== Gjb1 Gap junction beta-1 protein in Rattus norvegicus ==

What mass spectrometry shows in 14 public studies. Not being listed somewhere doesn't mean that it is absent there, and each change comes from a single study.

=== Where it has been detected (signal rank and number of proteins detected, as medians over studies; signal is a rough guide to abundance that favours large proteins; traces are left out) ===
- trigeminal ganglion [#1000 of 4800 (1 study)]
- cerebellar white matter [#1500 of 4900 (1 study)]
- liver [#1300 of 3700 (7 studies, 960 to 1500)]
- spinal cord [#2600 of 6200 (3 studies, 1900 to 2600)]
- lateral septum [#2400 of 3800 (1 study)]

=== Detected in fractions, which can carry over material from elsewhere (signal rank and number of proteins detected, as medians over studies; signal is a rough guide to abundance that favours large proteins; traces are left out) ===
- liver, microsomes [#1600 of 5400 (1 study)]

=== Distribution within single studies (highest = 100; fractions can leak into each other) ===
- liver 100, brain 13

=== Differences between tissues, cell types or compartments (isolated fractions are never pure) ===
- Rattus norvegicus | liver vs brain | 6.8× higher (n=8, technical repeats)